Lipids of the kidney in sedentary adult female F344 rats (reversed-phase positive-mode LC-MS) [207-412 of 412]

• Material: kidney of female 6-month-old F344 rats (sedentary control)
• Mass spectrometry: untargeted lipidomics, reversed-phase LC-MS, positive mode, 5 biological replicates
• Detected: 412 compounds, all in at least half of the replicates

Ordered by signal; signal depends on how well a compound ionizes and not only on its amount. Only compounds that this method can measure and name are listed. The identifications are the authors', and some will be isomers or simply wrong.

rank,name
207,PS 40:4
208,Cer 18:1;O2/16:0
209,DG 18:1_18:2
210,TG 18:0_20:4_22:6
211,TG 4:0_16:0_18:1
212,TG 17:1_18:2_18:2
213,CAR 16:0;OH
214,PC 39:5
215,TG 58:2
216,SM 36:0;O2
217,PA 34:1
218,PC 42:5
219,PC 42:8
220,PE O-18:1/22:5
221,TG 60:3
222,CAR 16:1
223,DG 18:0_18:2
224,TG 60:4
225,DG 18:1_20:4
226,TG 55:5
227,NAE 18:0
228,PC 39:6
229,PC O-34:0
230,PE 40:8
231,TG 18:1_18:1_18:1
232,TG 4:0_18:1_18:1
233,PC O-40:6
234,CAR 4:0;OH
235,PC 40:2
236,CAR 5:0
237,Cer 18:1;O2/24:1
238,PI 16:0_20:4
239,SM 39:1;O2
240,TG 4:0_18:1_18:2
241,PC 42:9
242,TG 56:9
243,PC O-36:3
244,CAR 20:1
245,HexCer 18:0;O3/22:0;O
246,PE O-17:1/20:4
247,CAR 20:2
248,TG 10:0_18:1_18:2 or TG 12:0_16:1_18:2
249,SM 37:1;O2
250,PC 42:4
251,PC 40:1
252,Cer 18:1;O2/26:0
253,TG 54:8
254,Cer 18:1;O2/23:0
255,TG 10:0_16:1_18:1
256,TG 51:0
257,PS 40:6
258,PS 18:0_22:6
259,TG 49:3
260,PC 42:7
261,CAR 12:0
262,PE 38:5
263,PS 40:5
264,LPE 18:0
265,SM 34:0;O3
266,PC 42:6
267,PC 35:3
268,PS 38:3
269,PC O-36:2
270,HexCer 18:0;O3/24:0
271,CAR 14:1
272,SM 35:0;O2
273,Sphingosine
274,TG 58:1
275,PC 37:1
276,SM 44:3;O2
277,LPC 17:0
278,PC 44:8
279,PS 38:5
280,Cer 42:3;O2
281,PC 35:0
282,PE O-18:2/22:4
283,PC 44:4
284,DG 18:2_18:3
285,PC 37:3
286,DG 18:1_18:1
287,CAR 24:0
288,TG 10:0_16:0_18:1
289,PE O-18:2/22:5
290,LPC 24:0
291,HexCer 42:1;O3
292,TG 57:3
293,PC 44:5
294,CAR 22:4
295,PE O-34:1
296,HexCer 18:1;O2/24:0
297,TG 55:1
298,TG 40:1
299,SM 32:1;O2
300,Adenosine
301,TG 52:7
302,TG 2:0_16:0_18:2
303,LPE 16:0
304,TG 4:0_16:0_16:1 or TG 2:0_16:0_18:1
305,Cer 18:0;O2/24:0
306,TG 58:11
307,SiE 20:4
308,SM 35:2;O2
309,CAR 16:2
310,PC O-37:5
311,LPC 22:6
312,PC O-30:0
313,PI 18:1_20:4
314,TG 4:0_16:0_16:0
315,LPC 19:0
316,LPC 26:0
317,Cer 18:2;O2/22:0
318,Cer 18:1;O2/25:0
319,TG 2:0_18:1_18:2
320,LPC 20:0
321,CAR 6:0
322,TG 53:6
323,CAR 18:3
324,TG 57:4
325,LPC 20:1
326,CAR 14:2
327,PC 42:2
328,TG 57:2
329,PS 18:1_18:1
330,SM 44:1;O2
331,PC 38:0
332,PC 36:6
333,PC 42:3
334,TG 55:6
335,CE 18:2
336,TG 42:1
337,PC 44:12
338,DG 18:2_20:4
339,Cer 18:1;O2/26:1
340,TG 55:7
341,CAR 8:0
342,HexCer 34:1;O2
343,CAR 10:0
344,HexCer 18:1;O2/23:0;O
345,DG 18:0_22:6
346,HexCer 40:1;O3
347,HexCer 18:1;O2/22:0
348,CE 20:5
349,TG 50:6
350,CAR 17:0
351,PE 42:10
352,PC 40:0
353,TG 16:0_16:0_16:1 or TG 14:0_16:0_18:1
354,PC 42:1
355,LPE 18:1
356,DG 18:0_22:4
357,HexCer 18:0;O3/24:1
358,TG 38:0
359,LPC 22:0
360,CAR 21:2
361,TG 42:3
362,PE O-38:6
363,PI 34:2
364,PC 41:6
365,PC 39:3
366,Cer 18:1;O/16:1
367,PC 31:1
368,PC 32:3
369,TG 57:1
370,DG 16:0_16:1
371,CAR 12:1
372,Cer 18:0;O2/16:0
373,PC O-33:0
374,TG 4:0_14:0_16:0
375,Cer 18:0;O2/22:0
376,TG 42:0
377,TG 49:4
378,Phenylalanine
379,Cer 18:2;O2/23:0
380,TG 40:0
381,CE 18:1
382,PE O-18:1/20:1
383,HexCer 18:1;O2/22:0;O
384,CAR 24:1
385,TG 50:0
386,TG 18:2_18:3_20:5
387,PC O-40:4
388,PI 18:0_22:5
389,PE O-18:1/16:0
390,PC 43:4
391,TG 47:3
392,TG 46:1
393,TG 56:8
394,LPC 24:1
395,LPE O-18:2
396,PE O-16:1_20:3
397,PC O-36:0
398,DG 18:2_18:2
399,PC O-31:0
400,PC 46:5
401,PE O-16:1/16:0
402,TG 42:5
403,HexCer 36:1;O2
404,TG 45:2
405,TG 2:0_18:2_18:2
406,SHexCer 41:1;O3
407,TG 39:2
408,Arginine
409,TG 2:0_16:1_18:2
410,PG 36:4
411,SM 40:0;O3
412,PS 36:1